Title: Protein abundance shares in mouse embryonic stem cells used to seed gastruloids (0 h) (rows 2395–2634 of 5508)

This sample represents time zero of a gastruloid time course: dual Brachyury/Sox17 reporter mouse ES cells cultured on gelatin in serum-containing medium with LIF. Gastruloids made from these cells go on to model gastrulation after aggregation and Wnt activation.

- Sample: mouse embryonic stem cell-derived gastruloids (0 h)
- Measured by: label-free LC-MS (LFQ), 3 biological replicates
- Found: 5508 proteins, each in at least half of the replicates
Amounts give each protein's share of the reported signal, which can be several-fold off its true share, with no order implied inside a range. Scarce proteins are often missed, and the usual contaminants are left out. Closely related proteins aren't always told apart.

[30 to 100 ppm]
{"Gene name": "Acbd3", "Protein": "Golgi resident protein GCP60"}
{"Gene name": "Actr1b", "Protein": "Beta-centractin"}
{"Gene name": "Aen", "Protein": "Apoptosis-enhancing nuclease"}
{"Gene name": "Agfg1", "Protein": "Arf-GAP domain and FG repeat-containing protein 1"}
{"Gene name": "Ahsa2", "Protein": "Activator of 90 kDa heat shock protein ATPase homolog 2"}
{"Gene name": "Akr7a2", "Protein": "Aflatoxin B1 aldehyde reductase member 2"}
{"Gene name": "Aldh3a2", "Protein": "Aldehyde dehydrogenase family 3 member A2"}
{"Gene name": "Anapc2", "Protein": "Anaphase-promoting complex subunit 2"}
{"Gene name": "Ankrd28", "Protein": "Serine/threonine-protein phosphatase 6 regulatory ankyrin repeat subunit A"}
{"Gene name": "Apaf1", "Protein": "Apoptotic protease-activating factor 1"}
{"Gene name": "Apip", "Protein": "Methylthioribulose-1-phosphate dehydratase"}
{"Gene name": "Apool", "Protein": "MICOS complex subunit Mic27"}
{"Gene name": "Arfgef2", "Protein": "Brefeldin A-inhibited guanine nucleotide-exchange protein 2"}
{"Gene name": "Arhgef7", "Protein": "Rho guanine nucleotide exchange factor 7"}
{"Gene name": "Arid2", "Protein": "AT-rich interactive domain-containing protein 2"}
{"Gene name": "Arih2", "Protein": "E3 ubiquitin-protein ligase ARIH2"}
{"Gene name": "Arl2", "Protein": "ADP-ribosylation factor-like protein 2"}
{"Gene name": "Arrb2", "Protein": "Beta-arrestin-2"}
{"Gene name": "Asrgl1", "Protein": "Isoaspartyl peptidase/L-asparaginase"}
{"Gene name": "Atad2", "Protein": "ATPase family AAA domain-containing protein 2"}
{"Gene name": "Ate1", "Protein": "Arginyl-tRNA--protein transferase 1"}
{"Gene name": "Bdh1", "Protein": "D-beta-hydroxybutyrate dehydrogenase, mitochondrial"}
{"Gene name": "Bri3bp", "Protein": "BRI3-binding protein"}
{"Gene name": "Bst2", "Protein": "Bone marrow stromal antigen 2"}
{"Gene name": "Ca4", "Protein": "Carbonic anhydrase 4"}
{"Gene name": "Ccdc12", "Protein": "Coiled-coil domain-containing protein 12"}
{"Gene name": "Ccdc86", "Protein": "Coiled-coil domain-containing protein 86"}
{"Gene name": "Cdca7l", "Protein": "Cell division cycle-associated 7-like protein"}
{"Gene name": "Cdk4", "Protein": "Cyclin-dependent kinase 4"}
{"Gene name": "Cemip2", "Protein": "Cell surface hyaluronidase"}
{"Gene name": "Cenpf", "Protein": "Centromere protein F"}
{"Gene name": "Cggbp1", "Protein": "CGG triplet repeat-binding protein 1"}
{"Gene name": "Chd7", "Protein": "Chromodomain-helicase-DNA-binding protein 7"}
{"Gene name": "Chek1", "Protein": "Serine/threonine-protein kinase Chk1"}
{"Gene name": "Ciao1", "Protein": "Probable cytosolic iron-sulfur protein assembly protein CIAO1"}
{"Gene name": "Coa3", "Protein": "Cytochrome c oxidase assembly factor 3 homolog, mitochondrial"}
{"Gene name": "Coa7", "Protein": "Cytochrome c oxidase assembly factor 7"}
{"Gene name": "Cog7", "Protein": "Conserved oligomeric Golgi complex subunit 7"}
{"Gene name": "Cpsf7", "Protein": "Cleavage and polyadenylation specificity factor subunit 7"}
{"Gene name": "Cpt2", "Protein": "Carnitine O-palmitoyltransferase 2, mitochondrial"}
{"Gene name": "Crip1", "Protein": "Cysteine-rich protein 1"}
{"Gene name": "Crocc", "Protein": "Rootletin"}
{"Gene name": "Cryz", "Protein": "Quinone oxidoreductase"}
{"Gene name": "Ctnna2", "Protein": "Catenin alpha-2"}
{"Gene name": "Cwc27", "Protein": "Spliceosome-associated protein CWC27 homolog"}
{"Gene name": "Cwf19l1", "Protein": "CWF19-like protein 1"}
{"Gene name": "Dbr1", "Protein": "Lariat debranching enzyme"}
{"Gene name": "Dbt", "Protein": "Lipoamide acyltransferase component of branched-chain alpha-keto acid dehydrogenase complex, mitochondrial"}
{"Gene name": "Dnaja3", "Protein": "DnaJ homolog subfamily A member 3, mitochondrial"}
{"Gene name": "Dsg2", "Protein": "Desmoglein-2"}
{"Gene name": "Dusp3", "Protein": "Dual specificity protein phosphatase 3"}
{"Gene name": "Eppk1", "Protein": "Epiplakin"}
{"Gene name": "Ergic1", "Protein": "Endoplasmic reticulum-Golgi intermediate compartment protein 1"}
{"Gene name": "Esyt1", "Protein": "Extended synaptotagmin-1"}
{"Gene name": "Exosc1", "Protein": "Exosome complex component CSL4"}
{"Gene name": "Exosc3", "Protein": "Exosome complex component RRP40"}
{"Gene name": "Exosc4", "Protein": "Exosome complex component RRP41"}
{"Gene name": "Exosc5", "Protein": "Exosome complex component RRP46"}
{"Gene name": "Fads2", "Protein": "Acyl-CoA 6-desaturase"}
{"Gene name": "Fbxo30", "Protein": "F-box only protein 30"}
{"Gene name": "Fcf1", "Protein": "rRNA-processing protein FCF1 homolog"}
{"Gene name": "Fkbp2", "Protein": "Peptidyl-prolyl cis-trans isomerase FKBP2"}
{"Gene name": "Flot2", "Protein": "Flotillin-2"}
{"Gene name": "Fpgs", "Protein": "Folylpolyglutamate synthase, mitochondrial"}
{"Gene name": "Frg1", "Protein": "Protein FRG1"}
{"Gene name": "Gak", "Protein": "Cyclin-G-associated kinase"}
{"Gene name": "Galk2", "Protein": "N-acetylgalactosamine kinase"}
{"Gene name": "Gmpr2", "Protein": "GMP reductase 2"}
{"Gene name": "Gna11", "Protein": "Guanine nucleotide-binding protein subunit alpha-11"}
{"Gene name": "Gns", "Protein": "N-acetylglucosamine-6-sulfatase"}
{"Gene name": "Golga5", "Protein": "Golgin subfamily A member 5"}
{"Gene name": "Golm1", "Protein": "Golgi membrane protein 1"}
{"Gene name": "Golt1b", "Protein": "Vesicle transport protein GOT1B"}
{"Gene name": "Gtf3c3", "Protein": "General transcription factor IIIC, polypeptide 3"}
{"Gene name": "H1-0", "Protein": "Histone H1.0"}
{"Gene name": "Hagh", "Protein": "Hydroxyacylglutathione hydrolase, mitochondrial"}
{"Gene name": "Haus6", "Protein": "HAUS augmin-like complex, subunit 6"}
{"Gene name": "Hccs", "Protein": "Holocytochrome c-type synthase"}
{"Gene name": "Herc2", "Protein": "E3 ubiquitin-protein ligase HERC2"}
{"Gene name": "Hikeshi", "Protein": "Protein Hikeshi"}
{"Gene name": "Hirip3", "Protein": "HIRA-interacting protein 3"}
{"Gene name": "Hspa1a/Hspa1b", "Protein": "Heat shock 70 kDa protein 1A"}
{"Gene name": "Igbp1", "Protein": "Immunoglobulin-binding protein 1"}
{"Gene name": "Imp4", "Protein": "U3 small nucleolar ribonucleoprotein protein IMP4"}
{"Gene name": "Ints11", "Protein": "Integrator complex subunit 11"}
{"Gene name": "Ints2", "Protein": "Integrator complex subunit 2"}
{"Gene name": "Ints6", "Protein": "Integrator complex subunit 6"}
{"Gene name": "Ints8", "Protein": "Integrator complex subunit 8"}
{"Gene name": "Ipo8", "Protein": "Importin-8"}
{"Gene name": "Ireb2", "Protein": "Iron-responsive element-binding protein 2"}
{"Gene name": "Isy1", "Protein": "Pre-mRNA-splicing factor ISY1 homolog"}
{"Gene name": "Jmjd1c", "Protein": "Probable JmjC domain-containing histone demethylation protein 2C"}
{"Gene name": "Kdm3a", "Protein": "Lysine-specific demethylase 3A"}
{"Gene name": "Klc2", "Protein": "Kinesin light chain 2"}
{"Gene name": "Lage3", "Protein": "EKC/KEOPS complex subunit Lage3"}
{"Gene name": "Lcmt1", "Protein": "Leucine carboxyl methyltransferase 1"}
{"Gene name": "Llph", "Protein": "Protein LLP homolog"}
{"Gene name": "Lpcat1", "Protein": "Lysophosphatidylcholine acyltransferase 1"}
{"Gene name": "Lpp", "Protein": "Lipoma-preferred partner homolog"}
{"Gene name": "Lrrfip1", "Protein": "Leucine-rich repeat flightless-interacting protein 1"}
{"Gene name": "Luzp1", "Protein": "Leucine zipper protein 1"}
{"Gene name": "Map4k5", "Protein": "Mitogen-activated protein kinase kinase kinase kinase 5"}
{"Gene name": "Mapk3", "Protein": "Mitogen-activated protein kinase 3"}
{"Gene name": "Mapk8", "Protein": "Mitogen-activated protein kinase 8"}
{"Gene name": "Melk", "Protein": "Maternal embryonic leucine zipper kinase"}
{"Gene name": "Mia2", "Protein": "Melanoma inhibitory activity protein 2"}
{"Gene name": "mKIAA0687", "Protein": "non-specific serine/threonine protein kinase"}
{"Gene name": "Mprip", "Protein": "Myosin phosphatase Rho-interacting protein"}
{"Gene name": "Mpst", "Protein": "3-mercaptopyruvate sulfurtransferase"}
{"Gene name": "Mrpl11", "Protein": "Large ribosomal subunit protein uL11m"}
{"Gene name": "Mrpl13", "Protein": "Large ribosomal subunit protein uL13m"}
{"Gene name": "Mrps15", "Protein": "Small ribosomal subunit protein uS15m"}
{"Gene name": "Mrps34", "Protein": "Small ribosomal subunit protein mS34"}
{"Gene name": "Mtf2", "Protein": "Metal-response element-binding transcription factor 2"}
{"Gene name": "Mtr", "Protein": "Methionine synthase"}
{"Gene name": "Myadm", "Protein": "Myeloid-associated differentiation marker"}
{"Gene name": "Myof", "Protein": "Myoferlin"}
{"Gene name": "Napg", "Protein": "Gamma-soluble NSF attachment protein"}
{"Gene name": "Ncbp2", "Protein": "Nuclear cap-binding protein subunit 2"}
{"Gene name": "Ncbp3", "Protein": "Nuclear cap-binding protein subunit 3"}
{"Gene name": "Ncdn", "Protein": "Neurochondrin"}
{"Gene name": "Ndufa7", "Protein": "NADH dehydrogenase [ubiquinone] 1 alpha subcomplex subunit 7"}
{"Gene name": "Ndufb10", "Protein": "NADH dehydrogenase [ubiquinone] 1 beta subcomplex subunit 10"}
{"Gene name": "Ndufc2", "Protein": "NADH dehydrogenase [ubiquinone] 1 subunit C2"}
{"Gene name": "Ndufv2", "Protein": "NADH dehydrogenase [ubiquinone] flavoprotein 2, mitochondrial"}
{"Gene name": "Nepro", "Protein": "Nucleolus and neural progenitor protein"}
{"Gene name": "Nfatc2ip", "Protein": "NFATC2-interacting protein"}
{"Gene name": "Nid2", "Protein": "Nidogen-2"}
{"Gene name": "Nipbl", "Protein": "Nipped-B-like protein"}
{"Gene name": "Nsd1", "Protein": "Histone-lysine N-methyltransferase, H3 lysine-36 specific"}
{"Gene name": "Nt5c", "Protein": "5'(3')-deoxyribonucleotidase, cytosolic type"}
{"Gene name": "Nt5c2", "Protein": "Cytosolic purine 5'-nucleotidase"}
{"Gene name": "Nt5c3b", "Protein": "7-methylguanosine phosphate-specific 5'-nucleotidase"}
{"Gene name": "Ogfr", "Protein": "Opioid growth factor receptor"}
{"Gene name": "Orc5", "Protein": "Origin recognition complex subunit 5"}
{"Gene name": "Otud6b", "Protein": "Deubiquitinase OTUD6B"}
{"Gene name": "Pak1", "Protein": "Serine/threonine-protein kinase PAK 1"}
{"Gene name": "Paox", "Protein": "Peroxisomal N(1)-acetyl-spermine/spermidine oxidase"}
{"Gene name": "Parg", "Protein": "Poly(ADP-ribose) glycohydrolase"}
{"Gene name": "Pbk", "Protein": "Lymphokine-activated killer T-cell-originated protein kinase"}
{"Gene name": "Pcyox1", "Protein": "Prenylcysteine oxidase 1"}
{"Gene name": "Pdk3", "Protein": "[Pyruvate dehydrogenase (acetyl-transferring)] kinase isozyme 3, mitochondrial"}
{"Gene name": "Pex6", "Protein": "Peroxisomal ATPase PEX6"}
{"Gene name": "Phf3", "Protein": "PHD finger protein 3"}
{"Gene name": "Pigs", "Protein": "GPI-anchor transamidase component PIGS"}
{"Gene name": "Plekha7", "Protein": "Pleckstrin homology domain containing, family A member 7"}
{"Gene name": "Plxnb2", "Protein": "Plexin-B2"}
{"Gene name": "Poglut1", "Protein": "Protein O-glucosyltransferase 1"}
{"Gene name": "Polb", "Protein": "DNA polymerase beta"}
{"Gene name": "Pold3", "Protein": "DNA polymerase delta subunit 3"}
{"Gene name": "Polr2c", "Protein": "DNA-directed RNA polymerase II subunit RPB3"}
{"Gene name": "Polr3b", "Protein": "DNA-directed RNA polymerase III subunit RPC2"}
{"Gene name": "Pom121", "Protein": "Nuclear envelope pore membrane protein POM 121"}
{"Gene name": "Ppip5k2", "Protein": "Inositol hexakisphosphate and diphosphoinositol-pentakisphosphate kinase 2"}
{"Gene name": "Ppme1", "Protein": "Protein phosphatase methylesterase 1"}
{"Gene name": "Ppp3cb", "Protein": "Serine/threonine-protein phosphatase 2B catalytic subunit beta isoform"}
{"Gene name": "Prkaca", "Protein": "cAMP-dependent protein kinase catalytic subunit alpha"}
{"Gene name": "Prkdc", "Protein": "DNA-dependent protein kinase catalytic subunit"}
{"Gene name": "Prkra", "Protein": "Interferon-inducible double-stranded RNA-dependent protein kinase activator A"}
{"Gene name": "Prodh", "Protein": "Proline dehydrogenase 1, mitochondrial"}
{"Gene name": "Psme3ip1", "Protein": "PSME3-interacting protein"}
{"Gene name": "Ptms", "Protein": "Ptms protein"}
{"Gene name": "Rab3gap1", "Protein": "Rab3 GTPase-activating protein catalytic subunit"}
{"Gene name": "Ranbp9", "Protein": "Ran-binding protein 9"}
{"Gene name": "Rars2", "Protein": "Probable arginine--tRNA ligase, mitochondrial"}
{"Gene name": "Rbbp5", "Protein": "Retinoblastoma-binding protein 5"}
{"Gene name": "Rbbp6", "Protein": "E3 ubiquitin-protein ligase RBBP6"}
{"Gene name": "Rbm15b", "Protein": "Putative RNA-binding protein 15B"}
{"Gene name": "Rbm6", "Protein": "RNA binding motif protein 6"}
{"Gene name": "Rbm7", "Protein": "RNA-binding protein 7"}
{"Gene name": "Rnf40", "Protein": "E3 ubiquitin-protein ligase BRE1B"}
{"Gene name": "RO60", "Protein": "RNA-binding protein Ro60"}
{"Gene name": "Rpe", "Protein": "Ribulose-phosphate 3-epimerase"}
{"Gene name": "Rpf1", "Protein": "Ribosome production factor 1"}
{"Gene name": "S100a11", "Protein": "Protein S100-A11"}
{"Gene name": "Scaf8", "Protein": "SR-related and CTD-associated factor 8"}
{"Gene name": "Scly", "Protein": "Selenocysteine lyase"}
{"Gene name": "Sec24b", "Protein": "SEC24 homolog B, COPII coat complex component"}
{"Gene name": "Sec62", "Protein": "Translocation protein SEC62"}
{"Gene name": "Setd1a", "Protein": "Histone-lysine N-methyltransferase SETD1A"}
{"Gene name": "Setd3", "Protein": "Actin-histidine N-methyltransferase"}
{"Gene name": "Sf3b5", "Protein": "Splicing factor 3B subunit 5"}
{"Gene name": "Shroom2", "Protein": "Protein Shroom2"}
{"Gene name": "Ska3", "Protein": "SKA complex subunit 3"}
{"Gene name": "Skic2", "Protein": "Superkiller complex protein 2"}
{"Gene name": "Slc39a10", "Protein": "Zinc transporter ZIP10"}
{"Gene name": "Slc7a5", "Protein": "Large neutral amino acids transporter small subunit 1"}
{"Gene name": "Slx9", "Protein": "Ribosome biogenesis protein SLX9 homolog"}
{"Gene name": "Smad4", "Protein": "Mothers against decapentaplegic homolog 4"}
{"Gene name": "Smarcd2", "Protein": "SWI/SNF-related matrix-associated actin-dependent regulator of chromatin subfamily D member 2"}
{"Gene name": "Snf8", "Protein": "Vacuolar-sorting protein SNF8"}
{"Gene name": "Snx12", "Protein": "Sorting nexin-12"}
{"Gene name": "Sox2", "Protein": "Transcription factor SOX-2"}
{"Gene name": "Spats2", "Protein": "Spermatogenesis-associated serine-rich protein 2"}
{"Gene name": "Spryd4", "Protein": "SPRY domain-containing protein 4"}
{"Gene name": "Srbd1", "Protein": "S1 RNA-binding domain-containing protein 1"}
{"Gene name": "Src", "Protein": "Proto-oncogene tyrosine-protein kinase Src"}
{"Gene name": "Srfbp1", "Protein": "Serum response factor-binding protein 1"}
{"Gene name": "Sri", "Protein": "Sorcin"}
{"Gene name": "Stk38", "Protein": "Serine/threonine-protein kinase 38"}
{"Gene name": "Stn1", "Protein": "CST complex subunit STN1"}
{"Gene name": "Taf15", "Protein": "TAF15 RNA polymerase II, TATA box binding protein (TBP)-associated factor"}
{"Gene name": "Taf7", "Protein": "Transcription initiation factor TFIID subunit 7"}
{"Gene name": "Tamm41", "Protein": "Phosphatidate cytidylyltransferase, mitochondrial"}
{"Gene name": "Taok1", "Protein": "Serine/threonine-protein kinase TAO1"}
{"Gene name": "Tars2", "Protein": "Threonine--tRNA ligase, mitochondrial"}
{"Gene name": "Tasor", "Protein": "Protein TASOR"}
{"Gene name": "Tefm", "Protein": "Transcription elongation factor, mitochondrial"}
{"Gene name": "Tfip11", "Protein": "Tuftelin-interacting protein 11"}
{"Gene name": "Thg1l", "Protein": "Probable tRNA(His) guanylyltransferase"}
{"Gene name": "Thoc3", "Protein": "THO complex subunit 3"}
{"Gene name": "Tia1", "Protein": "Cytotoxic granule associated RNA binding protein TIA1"}
{"Gene name": "Timm23", "Protein": "Mitochondrial import inner membrane translocase subunit Tim23"}
{"Gene name": "Tmem33", "Protein": "Transmembrane protein 33"}
{"Gene name": "Tmem43", "Protein": "Transmembrane protein 43"}
{"Gene name": "Tom1", "Protein": "Target of Myb1 membrane trafficking protein"}
{"Gene name": "Tpm2", "Protein": "Tpm2 protein"}
{"Gene name": "Trir", "Protein": "Telomerase RNA component interacting RNase"}
{"Gene name": "Ttc5", "Protein": "Tetratricopeptide repeat protein 5"}
{"Gene name": "Tubgcp2", "Protein": "Gamma-tubulin complex component 2"}
{"Gene name": "Txnl4a", "Protein": "Thioredoxin-like protein 4A"}
{"Gene name": "Uap1l1", "Protein": "UDP-N-acetylhexosamine pyrophosphorylase-like protein 1"}
{"Gene name": "Ubl5", "Protein": "Ubiquitin-like protein 5"}
{"Gene name": "Unc119b", "Protein": "Protein unc-119 homolog B"}
{"Gene name": "Usp8", "Protein": "Ubiquitin carboxyl-terminal hydrolase 8"}
{"Gene name": "Utp11", "Protein": "Probable U3 small nucleolar RNA-associated protein 11"}
{"Gene name": "Vac14", "Protein": "Protein VAC14 homolog"}
{"Gene name": "Vamp3", "Protein": "Vesicle-associated membrane protein 3"}
{"Gene name": "Vps26b", "Protein": "Vacuolar protein sorting-associated protein 26B"}
{"Gene name": "Washc4", "Protein": "WASH complex subunit 4"}
{"Gene name": "Wdr11", "Protein": "WD repeat-containing protein 11"}
{"Gene name": "Wdr70", "Protein": "WD repeat-containing protein 70"}
{"Gene name": "Zc3hc1", "Protein": "Zinc finger C3HC-type protein 1"}
{"Gene name": "Zfp57", "Protein": "Zinc finger protein 57"}
{"Gene name": "Znf281", "Protein": "Zinc finger protein 281"}
{"Gene name": "Znf568", "Protein": "Zinc finger protein 568"}
{"Gene name": "Znf598", "Protein": "E3 ubiquitin-protein ligase ZNF598"}
{"Gene name": "Znhit3", "Protein": "Zinc finger HIT domain-containing protein 3"}
{"Gene name": "Znrd2", "Protein": "Protein ZNRD2"}
{"Gene name": "Zscan10", "Protein": "Zinc finger and SCAN domain-containing protein 10"}